Cela1 (Chymotrypsin-like elastase family member 1), Mus musculus [Q91X79]

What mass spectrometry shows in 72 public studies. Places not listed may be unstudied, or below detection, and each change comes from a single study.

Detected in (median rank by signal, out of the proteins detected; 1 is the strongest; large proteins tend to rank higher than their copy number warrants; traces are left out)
- pancreas — no. 26 of 1800 (6 studies, 12 to 81)
- feces — no. 81 of 990 (1 study)
- cecal contents (microbial community with Mus musculus) — no. 140 of 1800 (1 study)
- feces (microbial community with Mus musculus) — no. 100 of 530 (2 studies, 85 to 120)
- ascites — no. 190 of 1500 (2 studies, 180 to 200)
- intestinal juice — no. 97 of 360 (1 study)
- pancreatic islets — no. 410 of 5700 (6 studies, 63 to 2100)
- jejunum — no. 460 of 5400 (3 studies, 270 to 1900)
- feces (Mus musculus with microbial community) — no. 84 of 170 (1 study)
- blood serum — no. 250 of 950 (2 studies, 200 to 310)
- afferent mesenteric lymph — no. 160 of 330 (1 study)
- pancreatic epithelial cells — no. 670 of 5400 (1 study)
- blood plasma — no. 270 of 830 (11 studies, middle half 240 to 420)
- efferent mesenteric lymph — no. 180 of 350 (1 study)
- small intestine — no. 860 of 6900 (1 study)
- stomach — no. 1200 of 7700 (3 studies, 610 to 4400)
- urine — no. 520 of 1300 (2 studies, 110 to 940)
- intestine — no. 1200 of 6000 (4 studies, 140 to 3500)
- synovial fluid — no. 700 of 2000 (1 study)
- colon — no. 1500 of 5300 (4 studies, 260 to 5300)
- cerebrospinal fluid — no. 1200 of 2100 (4 studies, 680 to 1900)
- distal colon — no. 2200 of 6000 (1 study)
- spleen — no. 2400 of 6100 (5 studies, 1100 to 2600)
- cecum — no. 2100 of 4200 (1 study)
- intestinal epithelial cells — no. 4000 of 7300 (1 study)
- ileum — no. 3800 of 6100 (1 study)
- large intestine — no. 4500 of 7300 (1 study)
- colon epithelial cells — no. 4700 of 6800 (3 studies, 2800 to 5200)
- visceral adipose tissue — no. 5700 of 8700 (1 study)

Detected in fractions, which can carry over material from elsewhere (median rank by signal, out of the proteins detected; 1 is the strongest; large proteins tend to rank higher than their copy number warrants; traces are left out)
- pancreas, soluble fraction — no. 72 of 4000 (1 study)
- feces, extracellular proteins (Mus musculus with microbial community) — no. 43 of 370 (1 study)
- pancreas, peptide fraction (molecular weight cut-off filtrate) — no. 77 of 510 (1 study)
- pancreas, extracellular matrix — no. 56 of 200 (1 study)
- small intestine, extracellular vesicles — no. 190 of 900 (1 study)

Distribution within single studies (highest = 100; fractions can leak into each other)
- liver 100, kidney 10, brain 9

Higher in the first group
- blood plasma of haptoglobin-knockout mice; 5 days after Trypanosoma brucei brucei infection vs before infection, in haptoglobin-knockout mice: 3.4× (n=4)
- blood plasma of haptoglobin-knockout mice; 12 days after Trypanosoma brucei brucei infection vs before infection, in haptoglobin-knockout mice: 4× (n=3)
- blood serum of adult male C57BL/6JCrl mice; adenine-induced chronic kidney disease vs control diet, both vehicle-treated: 1.8× (n=5)
- tibial bone marrow of adult male C57BL/6JCrl mice; adenine-induced chronic kidney disease vs control diet, both vehicle-treated: 1.8× (n=5)
- cerebrospinal fluid of 3-month-old C57BL/6J mice; pexidartinib (PLX3397) microglia depletion vs untreated control: 2.9× (n=9)
- pancreas of mice; cerulein-induced acute pancreatitis vs sham: 1.5× (n=6)
- 24 h urine collections from adult LRP2(fl/fl);apoE-Cre mice; proximal tubule megalin deletion vs Cre-negative control, before cardiac arrest and CPR: 49× (n=2)

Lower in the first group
- blood plasma of C57BL/6 (Black) mice; 12 days after Trypanosoma brucei brucei infection vs before infection, in control Black mice: 2.3× (n=3)
- EpCAM+ colonic epithelial cells sorted from distal colon of C57BL/6 mice; wild-type C. rodentium-attached cells (6 dpi) vs uninfected: 1.5× (n=3)
- faeces of mice; high-fat diet vs control diet: 2.2× (n=9)
- intestinal epithelial cells isolated from the colon of mice; wild-type Citrobacter rodentium infection vs uninfected: 3.1× (n=2)

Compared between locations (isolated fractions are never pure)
- Mus musculus; distal vs proximal colon epithelium: 3.6× higher (n=4)
- Mus musculus nuclear extract; kidney vs liver, ZT10: quantified only in Liver ZT10 (n=3)
- Mus musculus; liver vs brain: 11× higher (n=2)
- Mus musculus nuclear extract; lung vs liver, ZT10: quantified only in Liver ZT10 (n=3)